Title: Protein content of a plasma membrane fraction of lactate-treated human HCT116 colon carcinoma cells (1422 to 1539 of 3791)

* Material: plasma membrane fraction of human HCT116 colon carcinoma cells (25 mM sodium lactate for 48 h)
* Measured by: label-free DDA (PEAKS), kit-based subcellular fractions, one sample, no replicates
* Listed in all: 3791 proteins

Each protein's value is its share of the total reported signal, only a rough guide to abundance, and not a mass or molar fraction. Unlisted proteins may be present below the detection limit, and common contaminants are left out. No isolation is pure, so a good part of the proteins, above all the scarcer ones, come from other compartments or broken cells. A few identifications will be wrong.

{"gene": "ICAM1", "protein name": "Intercellular adhesion molecule 1", "abundance (ppm)": 59, "usual location": "membrane"}
{"gene": "INSR", "protein name": "Insulin receptor", "abundance (ppm)": 59, "usual location": "cell membrane and late endosome"}
{"gene": "PDCD10", "protein name": "Programmed cell death protein 10", "abundance (ppm)": 59, "usual location": "cytoplasm and Golgi"}
{"gene": "ACP2", "protein name": "Lysosomal acid phosphatase", "abundance (ppm)": 59, "usual location": "lysosome"}
{"gene": "SEC61G", "protein name": "Protein transport protein Sec61 subunit gamma", "abundance (ppm)": 59, "usual location": "endoplasmic reticulum"}
{"gene": "ITM2B", "protein name": "Integral membrane protein 2B", "abundance (ppm)": 59, "usual location": "Golgi and cell membrane"}
{"gene": "RER1", "protein name": "Protein RER1", "abundance (ppm)": 58, "usual location": "Golgi"}
{"gene": "ALDH1B1", "protein name": "Aldehyde dehydrogenase X, mitochondrial", "abundance (ppm)": 58, "usual location": "mitochondrion"}
{"gene": "VPS29", "protein name": "Vacuolar protein sorting-associated protein 29", "abundance (ppm)": 58, "usual location": "cytoplasm and membrane"}
{"gene": "PAFAH1B1", "protein name": "Platelet-activating factor acetylhydrolase IB subunit beta", "abundance (ppm)": 58, "usual location": "cytoplasm and cytoskeleton"}
{"gene": "SAMM50", "protein name": "Sorting and assembly machinery component 50 homolog", "abundance (ppm)": 58, "usual location": "mitochondrion and cytoplasm"}
{"gene": "ANK2", "protein name": "Ankyrin-2", "abundance (ppm)": 58, "usual location": "cytoplasm and cytoskeleton"}
{"gene": "COX15", "protein name": "Heme A synthase COX15", "abundance (ppm)": 58, "usual location": "mitochondrion"}
{"gene": "NDUFA4", "protein name": "Cytochrome c oxidase subunit NDUFA4", "abundance (ppm)": 58, "usual location": "mitochondrion"}
{"gene": "RNASET2", "protein name": "Ribonuclease T2", "abundance (ppm)": 58, "usual location": "secreted and lysosome"}
{"gene": "DKC1", "protein name": "H/ACA ribonucleoprotein complex subunit DKC1", "abundance (ppm)": 58, "usual location": "nucleus and nucleolus"}
{"gene": "TJP2", "protein name": "Tight junction protein 2", "abundance (ppm)": 58, "usual location": "cell junction and adherens junction"}
{"gene": "MCM3", "protein name": "DNA replication licensing factor MCM3", "abundance (ppm)": 58, "usual location": "nucleus and chromosome"}
{"gene": "PPP1CC", "protein name": "Serine/threonine-protein phosphatase PP1-gamma catalytic subunit", "abundance (ppm)": 58, "usual location": "cytoplasm and nucleus"}
{"gene": "RHOF", "protein name": "Rho-related GTP-binding protein RhoF", "abundance (ppm)": 58, "usual location": "cell membrane and cytoplasm"}
{"gene": "IPO4", "protein name": "Importin-4", "abundance (ppm)": 58, "usual location": "cytoplasm and nucleus"}
{"gene": "CTSL", "protein name": "Procathepsin L", "abundance (ppm)": 58, "usual location": "lysosome and apical cell membrane"}
{"gene": "CSNK1A1", "protein name": "Casein kinase I isoform alpha", "abundance (ppm)": 58, "usual location": "cytoplasm and cytoskeleton"}
{"gene": "DDRGK1", "protein name": "DDRGK domain-containing protein 1", "abundance (ppm)": 57, "usual location": "endoplasmic reticulum"}
{"gene": "TMEM14C", "protein name": "Transmembrane protein 14C", "abundance (ppm)": 57, "usual location": "mitochondrion"}
{"gene": "PPP2R2A", "protein name": "Serine/threonine-protein phosphatase 2A 55 kDa regulatory subunit B alpha isoform", "abundance (ppm)": 57, "usual location": ""}
{"gene": "NAA15", "protein name": "N-alpha-acetyltransferase 15, NatA auxiliary subunit", "abundance (ppm)": 57, "usual location": "cytoplasm and nucleus"}
{"gene": "MBNL1", "protein name": "Muscleblind-like protein 1", "abundance (ppm)": 57, "usual location": "nucleus and cytoplasm"}
{"gene": "FKBP9", "protein name": "Peptidyl-prolyl cis-trans isomerase FKBP9", "abundance (ppm)": 57, "usual location": "endoplasmic reticulum"}
{"gene": "PFKL", "protein name": "ATP-dependent 6-phosphofructokinase, liver type", "abundance (ppm)": 56, "usual location": "cytoplasm"}
{"gene": "CKAP5", "protein name": "Cytoskeleton-associated protein 5", "abundance (ppm)": 56, "usual location": "cytoplasm and cytoskeleton"}
{"gene": "PBXIP1", "protein name": "Pre-B-cell leukemia transcription factor-interacting protein 1", "abundance (ppm)": 56, "usual location": "cytoplasm and cytoskeleton"}
{"gene": "USP7", "protein name": "Ubiquitin carboxyl-terminal hydrolase 7", "abundance (ppm)": 56, "usual location": "nucleus and cytoplasm"}
{"gene": "METAP2", "protein name": "Methionine aminopeptidase 2", "abundance (ppm)": 56, "usual location": "cytoplasm"}
{"gene": "VAMP8", "protein name": "Vesicle-associated membrane protein 8", "abundance (ppm)": 56, "usual location": "lysosome and early endosome membrane"}
{"gene": "PI4KA", "protein name": "Phosphatidylinositol 4-kinase alpha", "abundance (ppm)": 56, "usual location": "cytoplasm and cell membrane"}
{"gene": "RPS27L", "protein name": "Ribosomal protein eS27-like", "abundance (ppm)": 55, "usual location": ""}
{"gene": "LAP3", "protein name": "Cytosol aminopeptidase", "abundance (ppm)": 55, "usual location": "cytoplasm"}
{"gene": "MCM7", "protein name": "DNA replication licensing factor MCM7", "abundance (ppm)": 55, "usual location": "nucleus and chromosome"}
{"gene": "TMCO1", "protein name": "Calcium load-activated calcium channel", "abundance (ppm)": 55, "usual location": "endoplasmic reticulum and Golgi"}
{"gene": "TOM1", "protein name": "Target of Myb1 membrane trafficking protein", "abundance (ppm)": 55, "usual location": "cytoplasm and endosome membrane"}
{"gene": "HMGA2", "protein name": "High mobility group protein HMGI-C", "abundance (ppm)": 54, "usual location": "nucleus"}
{"gene": "TRA2B", "protein name": "Transformer-2 protein homolog beta", "abundance (ppm)": 54, "usual location": "nucleus"}
{"gene": "YKT6", "protein name": "Synaptobrevin homolog YKT6", "abundance (ppm)": 54, "usual location": "cytoplasm and cytosol"}
{"gene": "CDK1", "protein name": "Cyclin-dependent kinase 1", "abundance (ppm)": 54, "usual location": "nucleus and cytoplasm"}
{"gene": "RAC2", "protein name": "Ras-related C3 botulinum toxin substrate 2", "abundance (ppm)": 54, "usual location": "cytoplasm"}
{"gene": "ECHS1", "protein name": "Enoyl-CoA hydratase, mitochondrial", "abundance (ppm)": 54, "usual location": "mitochondrion"}
{"gene": "MOV10", "protein name": "Helicase MOV-10", "abundance (ppm)": 54, "usual location": "cytoplasm and p-body"}
{"gene": "TOMM34", "protein name": "Mitochondrial import receptor subunit TOM34", "abundance (ppm)": 54, "usual location": "cytoplasm and mitochondrion"}
{"gene": "TSPAN3", "protein name": "Tetraspanin-3", "abundance (ppm)": 54, "usual location": "membrane"}
{"gene": "PABPN1", "protein name": "Polyadenylate-binding protein 2", "abundance (ppm)": 54, "usual location": "nucleus and cytoplasm"}
{"gene": "ARF5", "protein name": "ADP-ribosylation factor 5", "abundance (ppm)": 54, "usual location": "Golgi and cytoplasm"}
{"gene": "CLPTM1L", "protein name": "Lipid scramblase CLPTM1L", "abundance (ppm)": 54, "usual location": "endoplasmic reticulum"}
{"gene": "FXR2", "protein name": "RNA-binding protein FXR2", "abundance (ppm)": 54, "usual location": "cytoplasm and cytoplasmic ribonucleoprotein granule"}
{"gene": "RHBDF2", "protein name": "Inactive rhomboid protein 2", "abundance (ppm)": 54, "usual location": "endoplasmic reticulum and cell membrane"}
{"gene": "DBNL", "protein name": "Drebrin-like protein", "abundance (ppm)": 54, "usual location": "cytoplasm and cytoskeleton"}
{"gene": "RFC2", "protein name": "Replication factor C subunit 2", "abundance (ppm)": 54, "usual location": "nucleus"}
{"gene": "PSEN1", "protein name": "Presenilin-1", "abundance (ppm)": 54, "usual location": "endoplasmic reticulum and Golgi"}
{"gene": "CUL5", "protein name": "Cullin-5", "abundance (ppm)": 53, "usual location": "nucleus"}
{"gene": "SLC17A5", "protein name": "Sialin", "abundance (ppm)": 53, "usual location": "basolateral cell membrane and cytoplasmic vesicle"}
{"gene": "EVPL", "protein name": "Envoplakin", "abundance (ppm)": 53, "usual location": "cell junction and desmosome"}
{"gene": "THRAP3", "protein name": "Thyroid hormone receptor-associated protein 3", "abundance (ppm)": 53, "usual location": "nucleus and nucleoplasm"}
{"gene": "AIMP2", "protein name": "Aminoacyl tRNA synthase complex-interacting multifunctional protein 2", "abundance (ppm)": 53, "usual location": "cytoplasm and cytosol"}
{"gene": "TMEM256", "protein name": "Transmembrane protein 256", "abundance (ppm)": 53, "usual location": "membrane"}
{"gene": "CISD2", "protein name": "CDGSH iron-sulfur domain-containing protein 2", "abundance (ppm)": 53, "usual location": "endoplasmic reticulum and mitochondrion"}
{"gene": "DPY19L1", "protein name": "Protein C-mannosyl-transferase DPY19L1", "abundance (ppm)": 53, "usual location": "endoplasmic reticulum"}
{"gene": "SF3B1", "protein name": "Splicing factor 3B subunit 1", "abundance (ppm)": 53, "usual location": "nucleus"}
{"gene": "DYNC1I2", "protein name": "Cytoplasmic dynein 1 intermediate chain 2", "abundance (ppm)": 53, "usual location": "cytoplasm and cytoskeleton"}
{"gene": "PMPCB", "protein name": "Mitochondrial-processing peptidase subunit beta", "abundance (ppm)": 52, "usual location": "mitochondrion"}
{"gene": "MAP4K4", "protein name": "Mitogen-activated protein kinase kinase kinase kinase 4", "abundance (ppm)": 52, "usual location": "cytoplasm"}
{"gene": "FKBP10", "protein name": "Peptidyl-prolyl cis-trans isomerase FKBP10", "abundance (ppm)": 52, "usual location": "endoplasmic reticulum"}
{"gene": "BID", "protein name": "BH3-interacting domain death agonist", "abundance (ppm)": 52, "usual location": "cytoplasm and mitochondrion"}
{"gene": "BRI3BP", "protein name": "BRI3-binding protein", "abundance (ppm)": 52, "usual location": "mitochondrion"}
{"gene": "WDR77", "protein name": "Methylosome protein WDR77", "abundance (ppm)": 52, "usual location": "nucleus and cytoplasm"}
{"gene": "ECI1", "protein name": "Enoyl-CoA delta isomerase 1, mitochondrial", "abundance (ppm)": 52, "usual location": "mitochondrion"}
{"gene": "SH3BGRL", "protein name": "Adapter SH3BGRL", "abundance (ppm)": 52, "usual location": "cytoplasm and cytosol"}
{"gene": "PDXDC1", "protein name": "Pyridoxal-dependent decarboxylase domain-containing protein 1", "abundance (ppm)": 52, "usual location": ""}
{"gene": "PPFIBP1", "protein name": "Liprin-beta-1", "abundance (ppm)": 52, "usual location": "cytoplasm and cell cortex"}
{"gene": "NOP56", "protein name": "Nucleolar protein 56", "abundance (ppm)": 52, "usual location": "nucleus and nucleolus"}
{"gene": "USP14", "protein name": "Ubiquitin carboxyl-terminal hydrolase 14", "abundance (ppm)": 51, "usual location": "cytoplasm and cell membrane"}
{"gene": "SNRPE", "protein name": "Small nuclear ribonucleoprotein E", "abundance (ppm)": 51, "usual location": "cytoplasm and cytosol"}
{"gene": "PATJ", "protein name": "InaD-like protein", "abundance (ppm)": 51, "usual location": "cell junction and tight junction"}
{"gene": "PPM1G", "protein name": "Protein phosphatase 1G", "abundance (ppm)": 51, "usual location": "cytoplasm and membrane"}
{"gene": "GM2A", "protein name": "Ganglioside GM2 activator", "abundance (ppm)": 51, "usual location": "lysosome"}
{"gene": "PSMD5", "protein name": "26S proteasome non-ATPase regulatory subunit 5", "abundance (ppm)": 51, "usual location": ""}
{"gene": "GMPS", "protein name": "GMP synthase [glutamine-hydrolyzing]", "abundance (ppm)": 51, "usual location": "cytoplasm and cytosol"}
{"gene": "NDUFS6", "protein name": "NADH dehydrogenase [ubiquinone] iron-sulfur protein 6, mitochondrial", "abundance (ppm)": 51, "usual location": "mitochondrion"}
{"gene": "CCNY", "protein name": "Cyclin-Y", "abundance (ppm)": 51, "usual location": "cell membrane and nucleus"}
{"gene": "TUBG1", "protein name": "Tubulin gamma-1 chain", "abundance (ppm)": 51, "usual location": "cytoplasm and cytoskeleton"}
{"gene": "TUBG2", "protein name": "Tubulin gamma-2 chain", "abundance (ppm)": 51, "usual location": "cytoplasm and cytoskeleton"}
{"gene": "BCAM", "protein name": "Basal cell adhesion molecule", "abundance (ppm)": 50, "usual location": "cell membrane"}
{"gene": "GFPT1", "protein name": "Glutamine--fructose-6-phosphate aminotransferase [isomerizing] 1", "abundance (ppm)": 50, "usual location": ""}
{"gene": "MXRA7", "protein name": "Matrix-remodeling-associated protein 7", "abundance (ppm)": 50, "usual location": "membrane"}
{"gene": "NDUFB6", "protein name": "NADH dehydrogenase [ubiquinone] 1 beta subcomplex subunit 6", "abundance (ppm)": 50, "usual location": "mitochondrion"}
{"gene": "MRPL39", "protein name": "Large ribosomal subunit protein mL39", "abundance (ppm)": 50, "usual location": "mitochondrion"}
{"gene": "HCCS", "protein name": "Holocytochrome c-type synthase", "abundance (ppm)": 50, "usual location": "mitochondrion and membrane"}
{"gene": "PSMD4", "protein name": "26S proteasome non-ATPase regulatory subunit 4", "abundance (ppm)": 50, "usual location": ""}
{"gene": "NOLC1", "protein name": "Nucleolar and coiled-body phosphoprotein 1", "abundance (ppm)": 49, "usual location": "nucleus and nucleolus"}
{"gene": "BTF3L4", "protein name": "Transcription factor BTF3 homolog 4", "abundance (ppm)": 49, "usual location": ""}
{"gene": "HSP90AA5P", "protein name": "Putative heat shock protein HSP 90-alpha A5", "abundance (ppm)": 49, "usual location": "cytoplasm"}
{"gene": "PREB", "protein name": "Guanine nucleotide-exchange factor SEC12", "abundance (ppm)": 49, "usual location": "endoplasmic reticulum and nucleus"}
{"gene": "MMP14", "protein name": "Matrix metalloproteinase-14", "abundance (ppm)": 49, "usual location": "cell membrane and melanosome"}
{"gene": "UFD1", "protein name": "Ubiquitin recognition factor in ER-associated degradation protein 1", "abundance (ppm)": 49, "usual location": "nucleus and cytoplasm"}
{"gene": "ITPA", "protein name": "Inosine triphosphate pyrophosphatase", "abundance (ppm)": 49, "usual location": "cytoplasm"}
{"gene": "NDUFA13", "protein name": "NADH dehydrogenase [ubiquinone] 1 alpha subcomplex subunit 13", "abundance (ppm)": 49, "usual location": "mitochondrion and nucleus"}
{"gene": "DNAJA3", "protein name": "DnaJ homolog subfamily A member 3, mitochondrial", "abundance (ppm)": 49, "usual location": "mitochondrion and cytoplasm"}
{"gene": "STAU1", "protein name": "Double-stranded RNA-binding protein Staufen homolog 1", "abundance (ppm)": 49, "usual location": "cytoplasm and rough endoplasmic reticulum"}
{"gene": "GIGYF2", "protein name": "GRB10-interacting GYF protein 2", "abundance (ppm)": 49, "usual location": ""}
{"gene": "MST1R", "protein name": "Macrophage-stimulating protein receptor", "abundance (ppm)": 49, "usual location": "membrane"}
{"gene": "EPPK1", "protein name": "Epiplakin", "abundance (ppm)": 48, "usual location": "cytoplasm and cytoskeleton"}
{"gene": "UMPS", "protein name": "Uridine 5'-monophosphate synthase", "abundance (ppm)": 48, "usual location": ""}
{"gene": "ZC3HAV1", "protein name": "Zinc finger CCCH-type antiviral protein 1", "abundance (ppm)": 48, "usual location": "cytoplasm and nucleus"}
{"gene": "ERMP1", "protein name": "Endoplasmic reticulum metallopeptidase 1", "abundance (ppm)": 48, "usual location": "endoplasmic reticulum"}
{"gene": "HSDL1", "protein name": "Inactive hydroxysteroid dehydrogenase-like protein 1", "abundance (ppm)": 48, "usual location": "mitochondrion"}
{"gene": "PLAU", "protein name": "Urokinase-type plasminogen activator", "abundance (ppm)": 48, "usual location": "secreted"}
{"gene": "FHL2", "protein name": "Four and a half LIM domains protein 2", "abundance (ppm)": 48, "usual location": "cytoplasm and nucleus"}
{"gene": "PREP", "protein name": "Prolyl endopeptidase", "abundance (ppm)": 48, "usual location": "cytoplasm"}
{"gene": "ARPC5L", "protein name": "Actin-related protein 2/3 complex subunit 5-like protein", "abundance (ppm)": 48, "usual location": "cytoplasm and cytoskeleton"}